== CELE_F16H6.10, FTH domain-containing protein in Caenorhabditis elegans ==

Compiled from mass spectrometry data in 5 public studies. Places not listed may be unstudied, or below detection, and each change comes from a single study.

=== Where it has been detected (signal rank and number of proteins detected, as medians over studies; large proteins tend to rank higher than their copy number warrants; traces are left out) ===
young adult	no. 3300 of 5400 (1 study)

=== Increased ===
UV-B (60 mJ/cm2, 6 h) vs mock treatment [whole L1 larvae of Caenorhabditis elegans (wild type N2)]: 2.2x (n=5)
UV-B (60 mJ/cm2, 6 h) vs mock treatment [whole L1 larvae of Caenorhabditis elegans lin-52(n771) mutants]: 1.8x (n=5)
ufd-3 mutant vs wild type [whole Caenorhabditis elegans worms]: 3.6x (n=3)
Pseudomonas aeruginosa PA14 infection vs E. coli OP50 in wild-type worms [whole adult Caenorhabditis elegans wild-type N2 worms]: quantified only in N2 PA14 (n=5)

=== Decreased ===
ncl-1 RNAi vs control RNAi at adult day 2 [whole adult Caenorhabditis elegans worms fed E. coli HT115]: 1.6x (n=5)
ncl-1 RNAi vs control RNAi at adult day 6 [whole adult Caenorhabditis elegans worms fed E. coli HT115]: 1.5x (n=5)
ncl-1 RNAi vs control RNAi at adult day 12 [whole adult Caenorhabditis elegans worms fed E. coli HT115]: 1.6x (n=5)
adult day 12 vs adult day 2, both control RNAi [whole adult Caenorhabditis elegans worms fed E. coli HT115]: 1.5x (n=5)